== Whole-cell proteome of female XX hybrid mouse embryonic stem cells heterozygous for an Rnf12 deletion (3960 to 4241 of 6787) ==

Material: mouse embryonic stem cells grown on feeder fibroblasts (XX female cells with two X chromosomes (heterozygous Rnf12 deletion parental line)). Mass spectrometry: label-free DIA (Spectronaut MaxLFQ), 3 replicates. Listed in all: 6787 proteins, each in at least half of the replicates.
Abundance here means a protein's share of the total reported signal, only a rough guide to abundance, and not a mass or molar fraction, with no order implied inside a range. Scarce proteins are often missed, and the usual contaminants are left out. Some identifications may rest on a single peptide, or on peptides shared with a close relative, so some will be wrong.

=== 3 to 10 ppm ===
* 2700097O09Rik
* 2900026A02Rik
* 3110001I22Rik
* Aasdhppt
* Abcc5
* Actg1
* Actn3
* Actr6
* Add3
* Agpat1
* Aip
* Ak6
* Alad
* Alkbh5
* Amacr
* Ankfy1
* Ankrd11
* Ankrd46
* Ankzf1
* Apip
* Arfgap1
* Arhgap11a
* Arhgap5
* Atg2b
* Atp5f1e
* Atp7a
* Becn1
* Bgn
* Blvrb
* Brca2
* Bub1
* Capn5
* Carhsp1
* Cars2
* Cbx2
* Cbx7
* Ccdc88c
* Ccs
* Cdca3
* Cdh23
* Cdyl
* Cebpzos
* Cenpo
* Cenpp
* Cenpt
* Cep131
* Cep55
* Chd1l
* Chmp1a
* Chmp7
* Ciao1
* Cmc1
* Cnih4
* Cnnm2
* Cnpy3
* Cog1
* Cog4
* Cog5
* Cpne8
* Cpt1a
* Creg1
* Cryab
* Ctnnal1
* Custos
* Cyth2
* Dbr1
* Dcaf7
* Dctn4
* Dctn5
* Dennd2b
* Des
* Dipk2a
* Dlg3
* Dmac1
* Dna2
* Dnajc5
* Dnph1
* Dpm3
* DSCC1
* Dynll2
* Ehd2
* Eif1ad
* Elp4
* Eng
* Ep300
* Erf
* Ergic2
* Exo1
* Exoc1
* Exoc3
* Fam210a
* Fam32a
* Fam3a
* Fbxo15
* Fhl3
* Fiz1
* Fkbp15
* Foxk2
* Foxp4
* Fuca1
* Fxyd6
* Gab1
* Galm
* Gemin6
* Get1
* Gigyf1
* Gjb3
* Gm14444
* Gnaq
* Golga3
* Gpd1l
* Grk6
* Gtf2h2
* Gtpbp10
* H6pd
* Haus7
* Hgh1
* Higd2a
* Hikeshi
* Hint2
* Inf2
* Ing1
* Ino80e
* Ints6l
* Isca1
* Jmjd6
* Katna1
* Kdm4c
* Kdm6b
* Kif14
* Kit
* Klc2
* Klf8
* Klhdc4
* Klhl7
* Krtcap2
* L3mbtl3
* Laptm4a
* Lipa
* Lrrc45
* Maea
* Man2b2
* Map1a
* Map1lc3b
* Map2k4
* Map4k5
* Map6
* Med22
* Med26
* Med6
* Mkrn1
* Mlh1
* Mrpl42
* Msantd2
* Mtcl3
* Mtfr1
* Mtfr2
* Mtmr9
* Mtnap1
* Mul1
* Naa30
* Naaa
* Nabp2
* Naga
* Nexmif
* Nfkb1
* Nkapd1
* Nme3
* Noct
* Nt5c
* Nudt10/Nudt11
* Nuf2
* Ogfod3
* Osbpl10
* Paip1
* Pawr
* Pclaf
* Pcolce
* Pdss2
* Pdxk
* Pdzd8
* Pecr
* Peg3
* Pelo
* Pex6
* Pias2
* Pias4
* Pik3c2a
* Pipox
* Pkp2
* Polr3c
* Ppox
* Prdm10
* Prkaa1
* Prkacb
* Prkci
* Psmd10
* Psmg2
* Ptdss2
* Qtrt2
* Rabac1
* Rad18
* Ranbp9
* Rap2c
* Rasa1
* Ric8a
* Rlim
* Rnf185
* Rpp40
* Rps6ka3
* Rpusd2
* Rraga
* Rragc
* Rtf2
* Samd4b
* Sco2
* Scyl2
* Selenos
* Selenot
* Senp2
* Septin6
* Sgf29
* Sgo1
* Sin3b
* Sipa1l3
* Slain2
* Slc25a22
* Smg7
* Smim26
* Snap29
* Soat1
* Sorbs1
* Sorl1
* Spc24
* Src
* Srgap2
* Sri
* Ssr3
* Stmn2
* Stx4
* Sumf1
* Szrd1
* Taf2
* Tamm41
* Tax1bp1
* Tbc1d10a
* Tdrp
* Tia1
* Ticrr
* Tmem259
* Tmppe
* Tmx4
* Tollip
* Tonsl
* Top3a
* Tor1aip2
* Tor3a
* Trmt61a
* Tsg101
* Uap1l1
* Ubl3
* Uimc1
* Unc119b
* Urod
* Usf2
* Vars2
* Vipas39
* Washc1
* Washc3
* Wdr44
* Wdr48
* Wipi2
* Wrnip1
* Xpc
* Yju2
* Yrdc
* Zc3h8
* Zdhhc13
* Zfp512b
* Zfp819
* Znf318
* Znf592